# Ccl7 – C-C motif chemokine 7 in Mus musculus

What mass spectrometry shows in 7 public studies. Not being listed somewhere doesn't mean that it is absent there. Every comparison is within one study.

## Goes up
low-quality vs standard-quality feeder layer, medium at 16 h, in conditioned medium of lethally irradiated mouse 3T3-J2 fibroblast feeder cells: 9.9x (n=3)
LPS (3 h) vs saline, in top7-abundant-protein-depleted plasma of C57BL/6J mice: 8.9x (n=3)
LPS (4 h) vs saline, in top7-abundant-protein-depleted plasma of C57BL/6J mice: 8.2x (n=3)
LPS (200 ng/ml, 8 h) vs untreated, in immortalized bone marrow-derived macrophages (iBMDMs) from mouse: quantified only in LPS (n=4)
LPS (100 ng/ml, 24 h) vs untrained, in macrophages differentiated in culture from mouse Hoxb8 progenitors with M-CSF: 2.3x (n=4)
poly(I:C) (10 µg/ml, 24 h) vs untrained, in macrophages differentiated in culture from mouse Hoxb8 progenitors with M-CSF: 2.2x (n=4)

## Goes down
day 3 vs day 0 of reprogramming, CYLD-deficient, in mouse embryonic fibroblasts and early iPSC colonies during reprogramming with Yamanaka factors: 2.2x (n=3)
medium from Atg7 knockout adipocytes vs medium from wild type adipocytes, both on high-fat diet, in medium conditioned for 24 h by gonadal white adipose tissue adipocytes from high-fat-diet-fed mice: 18x (n=4)
norbergenin (50 µM, 1 h) pretreatment before LPS vs LPS alone, in immortalized bone marrow-derived macrophages (iBMDMs) from mouse: quantified only in LPS (n=4)
BB94 vs DMSO, in conditioned medium of cultured pancreatic cancer cells derived from KPCP mouse tumors: 3.7x (n=3)